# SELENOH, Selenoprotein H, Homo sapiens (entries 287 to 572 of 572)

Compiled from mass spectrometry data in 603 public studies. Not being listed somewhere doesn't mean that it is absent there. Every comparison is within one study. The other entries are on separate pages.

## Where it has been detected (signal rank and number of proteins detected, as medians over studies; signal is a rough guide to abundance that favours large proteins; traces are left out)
- pancreatic cancer cells [rank 2700 of 4000 (1 study)]
- astrocytes [rank 3200 of 5600 (1 study)]
- nasal epithelium ALI culture [rank 2800 of 4300 (1 study)]
- right atrium [rank 3200 of 5300 (1 study)]
- lung microvascular endothelial cells [rank 2900 of 4600 (1 study)]
- jejunal mucosa [rank 3500 of 6400 (1 study)]
- dentate gyrus [rank 3000 of 4900 (1 study)]
- OVCAR-8 cells [rank 3500 of 6300 (2 studies, 2500 to 4500)]
- UT-7 cells [rank 3300 of 5900 (1 study)]
- induced hepatocytes [rank 3300 of 5900 (1 study)]
- monocyte-derived macrophages [rank 3300 of 5700 (5 studies, 2100 to 3900)]
- liver [rank 3000 of 4700 (6 studies, 2300 to 3500)]
- BT-549 cells [rank 3700 of 7200 (2 studies, 2900 to 4500)]
- LNCaP AI cells [rank 3600 of 6700 (1 study)]
- prefrontal cortex [rank 4000 of 8500 (1 study)]
- SUM159PT cells [rank 3500 of 6200 (2 studies, 2900 to 4100)]
- T-ALL cells [rank 3800 of 7500 (1 study)]
- nasal epithelium ALI culture (Homo sapiens with Severe acute respiratory syndrome coronavirus 2) [rank 2900 of 4300 (1 study)]
- SKOV3-IP1 cells [rank 3500 of 6300 (1 study)]
- thoracic aorta [rank 3700 of 6800 (1 study)]
- articular chondrocytes [rank 3900 of 7200 (1 study)]
- A549 cells [rank 4000 of 7700 (6 studies, 3200 to 4900)]
- T-REx-293 cells [rank 3800 of 7100 (2 studies, 3200 to 4400)]
- SK-MEL-147 cells [rank 4100 of 8000 (1 study)]
- BT-474 cells [rank 3600 of 6100 (3 studies, 2200 to 3900)]
- pleura [rank 3400 of 5500 (1 study)]
- SNU-387 cells [rank 3700 of 6300 (2 studies, 3400 to 4000)]
- iPSC-derived cardiac cells [rank 3800 of 6800 (1 study)]
- Capan-2 cells [rank 3300 of 4900 (1 study)]
- MCF-7 cells [rank 4000 of 7400 (7 studies, 690 to 5500)]
- kidney tubular epithelial cells [rank 4500 of 9200 (1 study)]
- THP-1 macrophages (Homo sapiens with Vaccinia virus) [rank 4000 of 7200 (1 study)]
- metastatic pancreatic ductal adenocarcinoma tumor [rank 3900 of 7000 (1 study)]
- foreskin fibroblasts [rank 4000 of 7200 (1 study)]
- HPNE cells [rank 3300 of 4900 (1 study)]
- H9 embryonic stem cells [rank 3200 of 4600 (1 study)]
- HCT116 cells [rank 3900 of 6900 (10 studies, middle half 3100 to 4400)]
- intestinal organoid monolayers (Homo sapiens with microbial community) [rank 3700 of 6300 (1 study)]
- Ewing sarcoma cells [rank 4000 of 7300 (1 study)]
- ME-1 cells [rank 3600 of 5800 (1 study)]
- BT-20 cells [rank 4300 of 8100 (1 study)]
- tumor pericytes [rank 3600 of 5600 (1 study)]
- 2-cell embryo [rank 3700 of 6100 (1 study)]
- iPSC-derived endothelial cells [rank 3900 of 6700 (1 study)]
- SK-MEL-239 cells [rank 3300 of 4700 (1 study)]
- 22Rv1 cells [rank 3700 of 6000 (2 studies, 3600 to 3800)]
- SNU-C5 cells [rank 4300 of 8000 (1 study)]
- MDA-MB-231 cells [rank 3900 of 6600 (5 studies, 2000 to 4900)]
- 1BR3-hTERT cells [rank 4200 of 7400 (1 study)]
- SNU-C5 cells (Homo sapiens with Escherichia coli) [rank 4600 of 9100 (1 study)]
- pelvis bone marrow [rank 3600 of 5500 (1 study)]
- HEK293T cells [rank 3900 of 6300 (7 studies, 1600 to 4900)]
- colon goblet cells [rank 4000 of 6800 (1 study)]
- 1321N1 cells [rank 5100 of 11000 (1 study)]
- RKO cells [rank 4100 of 7000 (1 study)]
- skull [rank 3500 of 5100 (1 study)]
- MelJuSo cells [rank 4000 of 6700 (1 study)]
- cancer cell lines [rank 4100 of 6900 (2 studies, 3200 to 5100)]
- SK-MEL-28 cells [rank 5200 of 11000 (1 study)]
- RD cells [rank 4400 of 7700 (2 studies, 3400 to 5300)]
- proximal tubular epithelial cells [rank 4000 of 6400 (1 study)]
- placenta barrier model [rank 4200 of 7000 (1 study)]
- NB4 cells [rank 3900 of 6000 (1 study)]
- TIG-3 cells [rank 4200 of 6700 (1 study)]
- iPSC-derived macrophages [rank 4900 of 9100 (1 study)]
- HPAC cells [rank 4000 of 6100 (1 study)]
- skin organoid epidermis [rank 4300 of 7100 (1 study)]
- SaOS-2 cells [rank 4300 of 7000 (1 study)]
- cholangiocytes [rank 4500 of 7500 (1 study)]
- HT-29 cells [rank 5000 of 9100 (3 studies, 3700 to 5500)]
- HEL92.1.7 cells [rank 4000 of 5800 (1 study)]
- dermal fibroblasts [rank 4500 of 7500 (2 studies, 4200 to 4800)]
- luminal progenitor cells [rank 4000 of 5800 (1 study)]
- enteroids [rank 4200 of 6300 (1 study)]
- U251 cells [rank 4400 of 6600 (2 studies, 3500 to 5200)]
- SW1990 cells [rank 4500 of 7000 (1 study)]
- urothelial cells (Homo sapiens with BK polyomavirus) [rank 4700 of 7500 (1 study)]
- urothelial cells [rank 4700 of 7500 (1 study)]
- K029A cells [rank 4300 of 6300 (1 study)]
- HEK293 cells [rank 4700 of 7400 (14 studies, middle half 3000 to 5300)]
- NCI-H1975 cells [rank 4900 of 7900 (1 study)]
- U-87 MG cells [rank 4900 of 7900 (2 studies, 4700 to 5100)]
- cervical squamous cell carcinoma cells [rank 4400 of 6300 (1 study)]
- NALM-6 cells [rank 5000 of 8100 (1 study)]
- PSN1 cells [rank 5300 of 8900 (1 study)]
- Ishikawa cells [rank 4600 of 6800 (1 study)]
- MEL202 R625G-DEG cells [rank 5000 of 7900 (1 study)]
- SEM cells [rank 5100 of 8100 (1 study)]
- iPSC-derived retinal pigment epithelium [rank 5000 of 7600 (1 study)]
- renal proximal tubular epithelial cells [rank 5000 of 7500 (1 study)]
- SU.86.86 cells [rank 5100 of 7900 (1 study)]
- Panc-1 cells [rank 5300 of 8400 (3 studies, 2400 to 5700)]
- H441 cells [rank 5100 of 7700 (2 studies, 4800 to 5500)]
- DAOY cells [rank 4900 of 7000 (1 study)]
- BE(2)-C cells [rank 5100 of 7400 (1 study)]
- A-498 cells [rank 5100 of 7400 (1 study)]
- renal proximal tubular epithelial cells (Homo sapiens with BK polyomavirus) [rank 5200 of 7500 (1 study)]
- HepG2 cells [rank 5400 of 8200 (3 studies, 2400 to 5500)]
- Flp-In 293 cells [rank 5200 of 7700 (1 study)]
- HT-1080 cells [rank 5600 of 8500 (2 studies, 5000 to 6200)]
- LS1034 cells [rank 5400 of 7900 (1 study)]
- D283 Med cells [rank 6000 of 9600 (1 study)]
- SW1463 cells [rank 5900 of 8600 (1 study)]

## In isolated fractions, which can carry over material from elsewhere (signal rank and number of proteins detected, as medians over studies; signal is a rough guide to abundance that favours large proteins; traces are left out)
- K562 cells, lysosomes [rank 640 of 3700 (1 study)]
- KG-1a cells, SMA-resistant membranes [rank 560 of 2700 (1 study)]
- HAP1 cells, nucleus [rank 550 of 2400 (1 study)]
- KBM-7 cells, chromatin [rank 640 of 3200 (1 study)]
- HEK293F cells, sucrose cushion pellet [rank 520 of 2000 (1 study)]
- kidney organoids, extracellular matrix [rank 830 of 3500 (1 study)]
- HEK293F cells, cytosol [rank 770 of 2900 (1 study)]
- BLaER1 cells, chromatin [rank 1000 of 4800 (1 study)]
- K562 cells, lysosomal insoluble fraction [rank 1000 of 3600 (1 study)]
- kidney organoids, cellular fraction [rank 1200 of 4100 (1 study)]

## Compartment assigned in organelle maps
- nucleus [U2OS cells, NCI-H1568 cells, NCI-H2009 cells, NCI-H727 cells, HEK293 cells, CFBE41o- cells]

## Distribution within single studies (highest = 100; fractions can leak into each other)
- prostate cancer cell lines 100, haematopoietic and lymphoid cancer cell lines 90, autonomic ganglia cancer cell lines 83, thyroid cancer cells 82, down to pleura cancer cell lines 19
- HCC1569 cells 100, MCF7 cells 73, HCC70 cells 58, LCC2 cells 50, down to HCC1937 cells 30
- T47D cells 100, MDA-MB-157 cells 76, MCF7 cells 74, CAL-51 cells 69, down to HCC1419 cells 43
- MDA-MB-468 cells 100, SUM185PE cells 73, MDA-MB-453 cells 47, BT-549 cells 45, down to MDA-MB-231 cells 26
- Kupffer cells 100, liver sinusoidal endothelial cells 38, hepatocytes 14
- induced pluripotent stem cells 100, RKO cells 48, HT-29 cells 31
- KG-1a cells 100, U-937 cells 97, MM6 cells 86, MM1 cells 85, down to MOLM-13 cells 12
- SK-MEL-1 cells 100, RPMI-7951 cells 89, A375 cells 87, SH-4 cells 78, down to SK-MEL-3 cells 24
- COG-LL-394h cells 100, COG-LL-332h cells 64, Kasumi-10 cells 63, TALL-104 cells 61, down to 697 cells 8
- TT cells 100, SU.86.86 cells 36, COR-L24 cells 21, KYSE-270 cells 13
- embryonic stem cells 100
- induced pluripotent stem cells 100, iPSC-derived endothelial cells 28, HUVEC 21
- SK-N-AS cells 100, CAL-33 cells 30, HEK293T cells 25, Jurkat cells 19
- vertebra 100, skull 58, pelvis 29
- SNU-182 cells 100, Huh7 cells 87, PH5CH hepatocytes 33, PLC/PRF/5 cells 31, down to HepG2 cells 11
- Jurkat cells 100, LPS141 cells 83, SK-MEL-147 cells 68, NCI-H1975 cells 45, down to NCI-H2030 cells 8
- Jurkat cells 100, LNCaP cells 76, K562 cells 14, HEK293 cells 14, down to A549 cells 1
- SNU-182 cells 100, Huh7 cells 87, PH5CH-LTm cells 44, PH5CM-LTb1 cells 44, down to HepG2 cells 11
- GIN28 cells 100, GIN31 cells 45, GIN8 cells 39, astrocytes 39
- fractions of neural stem cells: nucleus 100, whole 52, cytosol 41
- MOLM-16 cells 100, NOMO-1 cells 62, K562 cells 13

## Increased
- gemcitabine (20 nM, 24 h) vs untreated — human A375 melanoma cells — 1.6x (n=3)
- PR8 virus with NS1 F103/M106 infection vs mock — human A549 cells — 1.5x (n=6)
- doxycycline-induced EWSR1-FLI1 knockdown vs untreated — human A673 Ewing sarcoma cells with doxycycline-inducible EWSR1-FLI1 shRNA — 1.8x (n=3)
- HIV-1 and SARS-CoV-2 co-infection vs mock — primary human brain astrocytes cultured from healthy cortical tissue — 1.4x (n=3)
- Torin vs DMSO — cultured human cells (FamC set) — 1.4x (n=4)
- Torin vs DMSO — cultured human cells (FamB set) — 1.5x (n=4)
- 120 days of differentiation vs undifferentiated stem cells — human neocortex-derived neuroepithelial stem cell cultures — 1.7x (n=2)
- TM9SF2 knockdown vs non-targeting shRNA control — human H460 lung cancer cells — 1.6x (n=3)
- MFN2 knockout vs wild type — human HEK293 cells — 2.2x (n=5)
- COX6B1 knockout vs wild type — human HEK293 cells — 3.1x (n=3)
- ATP5F1B knockout vs wild type — human HEK293 cells — 2.9x (n=3)
- SDHA knockout vs control — human HEK293 cells — 3.9x (n=3)
- hypoxia (1% O2, 1 week) vs normoxia (21% O2) — human HEK293 wild-type cells — 3.5x (n=3)
- chronic heat stress 39 °C for 1 day vs 37 °C, wild type — human HEK293T cells — 7.5x (n=3)
- chronic heat stress 39 °C for 1 day vs 37 °C, Hsp90α knockout — human HEK293T cells — 4.3x (n=3)
- chronic heat stress 39 °C for 1 day vs 37 °C, Hsp90β knockout — human HEK293T cells — 1.7x (n=3)
- DMAC1 knockout vs wild type — human HEK293T cells — 2.9x (n=3)
- FOXRED1 knockout vs wild type — human HEK293T cells — 2x (n=3)
- NDUFA8 knockout vs wild type — human HEK293T cells — 3.9x (n=3)
- NDUFAF1 knockout vs wild type — human HEK293T cells — 2.8x (n=3); this study has 6 more such comparisons
- PNPLA3-I148M vs wild-type PNPLA3 — human Hep3B hepatoma cells with endogenous PNPLA3 (HiBiT-tagged) — 1.4x (n=8)
- HNF4A DNA-binding domain deletion vs wild type, at day 9 — hepatic progenitor cells (day 9 of differentiation) derived from human embryonic stem cells — 1.9x (n=4)
- HNF4A DNA-binding domain deletion vs wild type, at day 16 — immature hepatocytes (day 16 of differentiation) derived from human embryonic stem cells — 2x (n=4)
- PHD2 and GSTP1 double knockout vs control — human HT29 colorectal cancer cells — 2.1x (n=3)
- day 4 vs day 0 of neuronal differentiation — H9 human embryonic stem cells differentiating into induced neurons by NGN2 induction — 1.3x (n=2)
- day 6 vs day 0 of neuronal differentiation — H9 human embryonic stem cells differentiating into induced neurons by NGN2 induction — 1.5x (n=2)
- iPSC 201B7 vs parental dermal fibroblasts — human induced pluripotent stem cells 201B7 vs human dermal fibroblasts HDF1388 in culture — 4.7x (n=3)
- CTL019 CAR-T cells (3 days) vs no CAR-T cells, non-targeting control — human JeKo-1 mantle cell lymphoma cells with CRISPR activation — 2x (n=3)
- lymphocyte-rich hepatocellular carcinoma vs adjacent normal tissue — formalin-fixed paraffin-embedded liver tissue from patients with hepatocellular carcinoma — 2.3x (n=13)
- compound T (48 h) vs DMSO — human LNCaP cells — 1.9x (n=3)
- formalin-fixed paraffin-embedded vs fresh frozen preservation — WHO grade I meningioma tumour tissue from patients — 2.2x (n=8)
- doxycycline-induced EWSR1-FLI1 knockdown vs untreated — human MHH-ES-1 Ewing sarcoma cells with doxycycline-inducible EWSR1-FLI1 shRNA — 1.7x (n=3)
- CAF-induced MDSC vs immature dendritic cells — monocyte-derived myeloid cells from healthy human blood donors — 2.2x (n=3)
- wheldone (1 µM, 24 h) vs DMSO — human OV231 ovarian cancer cells — 1.6x (n=3)
- STAU1 knockdown vs control — human RD embryonal rhabdomyosarcoma cells — 1.6x (n=3)
- differentiated vs undifferentiated, wild type — human SH-SY5Y neuroblastoma cells — 2.7x (n=3)
- FT671 vs DMSO, undifferentiated — human SH-SY5Y neuroblastoma cells — 1.6x (n=3)
- synovial sarcoma vs undifferentiated pleomorphic sarcoma — formalin-fixed paraffin-embedded soft tissue sarcoma tumours from patients — 1.9x (n=8)
- acidic pH 6.4 vs pH 7.4, both in hypoxia — human SW1222 colorectal cancer cells — 1.9x (n=3)
- DON vs untreated — human U1 promonocytic cells latently infected with HIV-1 — 1.6x (n=3)
- DON plus prostratin vs untreated — human U1 promonocytic cells latently infected with HIV-1 — 1.3x (n=3)
- DON vs untreated — human U937 promonocytic cells — 2.2x (n=3)
- DON plus prostratin vs untreated — human U937 promonocytic cells — 1.7x (n=3)

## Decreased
- long-term zinc treatment vs untreated — human 22Rv1 prostate cancer cells — 1.6x (n=3)
- 22Rv1 prostate cancer cells vs benign RWPE-1 cells, both in MEM — human 22Rv1 prostate cancer cells vs human RWPE-1 benign prostate epithelial cells — 4.2x (n=3)
- riboflavin-deficient vs 1 µM riboflavin medium, 96 h — human A375 melanoma cells — 1.8x (n=5)
- EBV infection (2 days) vs uninfected — primary B cells isolated from human peripheral blood and cultured — 2.4x (n=3)
- EBV infection (4 days) vs uninfected — primary B cells isolated from human peripheral blood and cultured — 4.6x (n=3)
- EBV infection (7 days) vs uninfected — primary B cells isolated from human peripheral blood and cultured — 5.9x (n=3)
- EBV infection (14 days) vs uninfected — primary B cells isolated from human peripheral blood and cultured — 5.1x (n=3)
- EBV infection (28 days) vs uninfected — primary B cells isolated from human peripheral blood and cultured — 5x (n=3)
- ARDS vs healthy control — sorted CD14++CD16- classical blood monocytes of adults — 2.9x (n=4)
- 48 h after BCR stimulation vs before stimulation — primary chronic lymphocytic leukemia B cells from peripheral blood of patients, cultured ex vivo — 2.5x (n=6)
- differentiated cells vs stem cells — differentiated epithelial cells of human colon organoids grown in vitro vs stem cells of human colon organoids grown in vitro — 1.6x (n=3)
- 1% O2 vs 20% O2 for 7 days — primary human coronary artery endothelial cells cultured for 7 days — 1.7x (n=5)
- cortical organoids (IDMA medium) vs undifferentiated iPSCs — 10-week cortical organoids differentiated from human induced pluripotent stem cells vs human induced pluripotent stem cells (UCLiOO017-A-1 line) — 2.6x (n=3)
- cortical organoids (BrainPhys medium) vs undifferentiated iPSCs — 10-week cortical organoids differentiated from human induced pluripotent stem cells vs human induced pluripotent stem cells (UCLiOO017-A-1 line) — 8.5x (n=3)
- Toxoplasma gondii infection vs uninfected — cultured human cells — 1.8x (n=6)
- covalent PIN1 inhibitor CL41 vs DMSO — cultured human cells — 2.2x (n=2)
- covalent PIN1 inhibitor CL71 vs DMSO — cultured human cells — 2x (n=2)
- covalent PIN1 inhibitor CL74 vs DMSO — cultured human cells — 1.8x (n=2)
- toxic epidermal necrolysis vs healthy skin — pan-cytokeratin-positive keratinocytes laser-microdissected from FFPE skin biopsies of people — 1.7x (n=5)
- HSV-1 infection 36 h vs 0 h — human gingival fibroblasts cultured in vitro — 4.8x (n=3)
- HSV-1 infection 48 h vs 0 h — human gingival fibroblasts cultured in vitro — 4x (n=3)
- HSV-1 infection 72 h vs 0 h — human gingival fibroblasts cultured in vitro — 5.6x (n=3)
- BRG1 knockout after 8 months vs early time point — human HCT116 colorectal cancer cells — 1.9x (n=2)
- MFN2-FLAG re-expression vs MFN2 knockout — human HEK293 cells — 1.6x (n=5)
- chronic heat stress 39 °C for 4 days vs 37 °C, wild type — human HEK293T cells — 1.6x (n=3)
- chronic heat stress 39 °C for 4 days vs 37 °C, Hsp90β knockout — human HEK293T cells — 1.9x (n=3)
- 14 days on 2D polystyrene vs day 0 — CD34-positive hematopoietic stem cells from mobilized peripheral blood of healthy donors, expanded in vitro — 2.3x (n=4)
- 14 days on 3D PDMS scaffolds vs day 0 — CD34-positive hematopoietic stem cells from mobilized peripheral blood of healthy donors, expanded in vitro — 2x (n=4)
- venetoclax-azacitidine resistant subline vs parental — human HL-60 acute myeloid leukemia cells — 1.6x (n=4)
- elesclomol with CuCl2 vs vehicle (DMSO) — human HT-1080 fibrosarcoma cells — 1.5x (n=3)
- RSL3 vs vehicle (DMSO) — human HT-1080 fibrosarcoma cells — 2.3x (n=3)
- SARS-CoV infection (24 h) vs mock — human Huh7 hepatoma cells — 1.6x (n=3)
- SARS-CoV infection (48 h) vs mock — human Huh7 hepatoma cells — 1.5x (n=3)
- 10 mM FAC with copper vs untreated — human Huh7 hepatoma cells — 1.6x (n=4)
- serum starvation (0.01% FBS, 1 day) vs complete medium — proliferative early-passage human IMR90 lung fibroblasts — quantified only in untreated (n=3)
- Ngn2-induced neurons (18 days) vs hiPSCs — human hiPSC-derived Ngn2-induced neurons vs human hiPSCs — 1.9x (n=2)
- day 10 vs day 0 of neuronal differentiation — H9 human embryonic stem cells differentiating into induced neurons by NGN2 induction — 1.3x (n=2)
- 9 days of differentiation vs undifferentiated iPSCs — human iPSC-derived NGN2-induced glial-free excitatory neurons (igNeurons) differentiated from iPSCs — 2.3x (n=3)
- day 15 vs day 9 of differentiation — human iPSC-derived NGN2-induced glial-free excitatory neurons (igNeurons) differentiated from iPSCs — 3.1x (n=3)
- iPSC-derived endothelial cells (day 21) vs undifferentiated iPSCs — human iPSC-derived endothelial cells vs human induced pluripotent stem cells — 3.4x (n=3)
- IFNγ plus LPS (48 h) vs untreated — macrophages differentiated from human induced pluripotent stem cells — quantified only in M0 untreated (n=3)
- day 10 of neuronal differentiation vs undifferentiated iPSCs — human KOLF2.1J iPSCs differentiated into neurons in culture — 1.6x (n=5)
- day 14 of neuronal differentiation vs undifferentiated iPSCs — human KOLF2.1J iPSCs differentiated into neurons in culture — 1.9x (n=5)
- day 21 of neuronal differentiation vs undifferentiated iPSCs — human KOLF2.1J iPSCs differentiated into neurons in culture — 2.2x (n=5)
- day 28 of neuronal differentiation vs undifferentiated iPSCs — human KOLF2.1J iPSCs differentiated into neurons in culture — 3.2x (n=5)
- day 5 vs day 0 of doxycycline-induced NGN3 differentiation — human NGN3-inducible iPSC-derived neurons (NGN3m line) differentiated in culture — 1.6x (n=3)
- HSV-1 (MOI 1, 5 days) vs mock infection — human iPSC-derived (KOLF2.1J) neurons differentiated for 21 days — 1.5x (n=3)
- day 7 of differentiation vs day 0 iPSCs — human Ff-I01 iPSCs differentiated into hepatocyte-like cells in 2D culture — 1.4x (n=3)
- day 17 of differentiation vs day 0 iPSCs — human Ff-I01 iPSCs differentiated into hepatocyte-like cells in 2D culture — 2.1x (n=2)
- day 21 of differentiation vs day 0 iPSCs — human Ff-I01 iPSCs differentiated into hepatocyte-like cells in 2D culture — 4.2x (n=3)
- apical-out suspension culture vs Matrigel culture, both in differentiation medium for 6 days — human jejunal enteroids derived from adult stem cells — 4.5x (n=4)
- CDS2 knockout vs control sgRNA — human K562 leukemia cells — 2.7x (n=4)
- ATP6V1E1 knockdown vs non-targeting control — lysosomes isolated by Lyso-IP from human K562 CRISPRi cells (total lysosomal extract) — 3.1x (n=3)
- imatinib-resistant ImR vs parental K562, both drug-free — human K562 chronic myeloid leukemia cells and their imatinib-resistant derivative ImR — 1.3x (n=4)
- LNCaP prostate cancer cells vs benign RWPE-1 cells, both in MEM — human LNCaP prostate cancer cells vs human RWPE-1 benign prostate epithelial cells — 3.8x (n=3)
- 10 nM R1881 vs ethanol vehicle — human LNCaP cells grown in charcoal-stripped serum medium — 1.7x (n=3)
- M1 macrophages vs monocytes — monocyte-derived myeloid cells from healthy human blood donors vs monocytes from healthy human blood donors — 9.4x (n=3)
- M2 macrophages vs monocytes — monocyte-derived myeloid cells from healthy human blood donors vs monocytes from healthy human blood donors — 6.6x (n=3)
- palbociclib (7 days) vs DMSO, in serum-containing medium — human MDA-MB-231 breast cancer cells — 2.3x (n=2)
- palbociclib (7 days) vs DMSO, serum-free medium for the last 24 h — human MDA-MB-231 breast cancer cells — 1.7x (n=3)
- wild-type FLI1 overexpression vs empty vector — human MEG-01 megakaryoblastic cells — 4.1x (n=4)
- M1 polarization (LPS + IFN-gamma) vs M2 polarization (IL-4 + IL-13) — in vitro polarized macrophages derived from blood monocytes of healthy donors — 2.3x (n=3)
- IGF1 supplementation vs none, day 3 of differentiation — primary human myotubes differentiated in culture from skeletal muscle myoblasts in serum-free medium — 1.6x (n=4)
- day 10 vs day 1 of differentiation, with IGF1 — primary human myotubes differentiated in culture from skeletal muscle myoblasts in serum-free medium — 1.8x (n=4)
- RMC-7977 (168 h) vs DMSO — human PANC-1 pancreatic cancer cells — 1.9x (n=3)
- pancreatic ductal adenocarcinoma vs normal — formalin-fixed paraffin-embedded pancreas tissue from people — 1.9x (n=9)
- sotorasib plus JWJ-01-306 vs sotorasib alone (3 days) — human pancreatic ductal adenocarcinoma cells — 1.7x (n=3)
- sotorasib (5 days) vs DMSO — human pancreatic ductal adenocarcinoma cells — 1.7x (n=3)
- long-term zinc treatment vs untreated — human PC-3 prostate cancer cells — 1.9x (n=3)
- PC3 prostate cancer cells vs benign RWPE-1 cells, both in MEM — human PC3 prostate cancer cells vs human RWPE-1 benign prostate epithelial cells — 11x (n=3)
- JNJ-64619178 plus indisulam (96 h) vs DMSO — human PSN1 pancreatic cancer cells — 1.5x (n=8)
- day 8 vs day 0 of neuronal induction, 2D culture — human ReNcell neural stem cells differentiated into neurons — 1.4x (n=2)
- day 18 vs day 0 of neuronal induction, 2D culture — human ReNcell neural stem cells differentiated into neurons — 1.6x (n=2)
- day 8 vs day 0 of neuronal induction, 3D culture — human ReNcell neural stem cells differentiated into neurons — 1.6x (n=2)
- day 18 vs day 0 of neuronal induction, 3D culture — human ReNcell neural stem cells differentiated into neurons — 1.8x (n=2)
- palbociclib alone (enlarged) vs palbociclib plus Torin1 for 6 days — human RPE1 cells arrested in G1 with palbociclib — 2.3x (n=3)
- enlarged cells vs contact-inhibited cells, both in palbociclib for 6 days — human RPE1 cells arrested in G1 with palbociclib — 1.9x (n=3)
- retinoic acid in 3% FBS for 6 days vs undifferentiated — human SH-SY5Y neuroblastoma cells — 6x (n=3)
- retinoic acid then retinoic acid plus TPA in 3% FBS for 6 days vs undifferentiated — human SH-SY5Y neuroblastoma cells — 13x (n=3)
- differentiation for 10 days vs undifferentiated, wild type — human SH-SY5Y neuroblastoma cells — 19x (n=3)
- 2 days after wounding vs 1 day after wounding — full-thickness skin biopsies from leg wounds of healthy older adults — 4.7x (n=14)
- 7 days after wounding vs 1 day after wounding — full-thickness skin biopsies from leg wounds of healthy older adults — 2.7x (n=14)
- MPP8 knockout vs non-targeting control — human SK-N-BE2 neuroblastoma cells expressing Cas9 — quantified only in NTC control (n=3)
- 500 nM decitabine vs untreated — human SKOV3-IP1 ovarian cancer cells — 3x (n=3)
- MZ1-resistant vs parental — human SUM159 breast cancer cells — 2.4x (n=4)
- tRNALeu(TAA) transfection vs no tRNA, both with 100 nM camptothecin — human TOV-112D ovarian cancer cells treated with transfection reagent — 1.6x (n=3)
- 1 mM glyoxal (48 h) vs untreated — primary human umbilical vein endothelial cells (HUVEC) — 1.7x (n=4)
- TBXT-inhibiting DARPin D4 vs control DARPin E3_5, both with IGFBP3 knockout — human UM-Chor1 chordoma cells expressing Cas9 — 1.8x (n=3)

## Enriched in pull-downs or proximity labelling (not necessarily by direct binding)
- DHX15 pull-down vs control IgG — immunoprecipitates from cultured human cells carrying a control Renilla sgRNA — 2x (n=3)
- PHB2-BirA*-Flag pull-down vs BirA*-Flag alone — streptavidin pull-downs from human cultured cells expressing BirA*-Flag fusions — 5.1x (n=3)
- Flag-p62 pull-down vs empty vector pull-down — anti-Flag pull-downs from human HEK293T cells — quantified only in Flag-p62 (n=3)
- VPS72 antibody IP vs GFP antibody IP — native mononucleosome chromatin immunoprecipitates from human HEK293T cells — 6.3x (n=2)
- 3D spheres enriched for cancer stem cells vs adherent 2D culture — primary high-grade serous ovarian cancer cells derived from patient ascites and cultured ex vivo — 1.9x (n=10)

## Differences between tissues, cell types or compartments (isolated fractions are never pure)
- MAIT cells vs non-MAIT CD8+ T cells — FACS-sorted T cell populations from peripheral blood of healthy adult volunteers — 2.1x lower (n=3)
- CD8+ T cells vs B cells — Homo sapiens — 1.7x lower (n=4)
- embryonic stem cells vs foreskin fibroblasts — Homo sapiens — quantified only in hESCs (n=3)
- nuclear fraction vs cytoplasmic fraction — Homo sapiens HEK293F cells — 1.5x higher (n=4)
- HepG2 cells vs PH5CH hepatocytes — Homo sapiens — 3x lower (n=3)
- HLE cells vs PH5CH hepatocytes — Homo sapiens — 1.8x lower (n=3)
- HT-29 cells vs iPSCs — Homo sapiens — 3.2x lower (n=3)
- HUVECs vs iPSCs — Homo sapiens — 4.7x lower (n=3)
- hiPS cells vs HEK293 cells, both carrying inducible KRAB-dCas9 — Homo sapiens — 15x higher (n=3)
- CD44-negative GLAST-negative oligodendrocyte-like cells vs CD44-positive GLAST-positive astrocyte-like cells — sorted cells of the IDH1-mutant astrocytoma-derived line LGG275 after growth factor withdrawal — 1.7x higher (n=3)
- liver sinusoidal endothelial cells vs hepatocytes — Homo sapiens — 2.9x higher (n=3)
- monocytes vs CD8+ T cells — Homo sapiens — 2.7x lower (n=4)
- nucleus vs whole cell input — human neural stem cells — 1.9x higher (n=4)
- nucleus vs cytosol — human neural stem cells — 2.4x higher (n=4)
- RKO cells vs iPSCs — Homo sapiens — 2.1x lower (n=3)